fam3c (Protein FAM3C) in Danio rerio

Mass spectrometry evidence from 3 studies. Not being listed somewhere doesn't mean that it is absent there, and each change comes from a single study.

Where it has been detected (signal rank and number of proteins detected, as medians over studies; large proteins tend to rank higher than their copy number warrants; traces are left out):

PAC2 cells; rank 2400 of 6400 (1 study)
larval trunk; rank 3100 of 5700 (1 study)
embryo; rank 4700 of 7700 (1 study)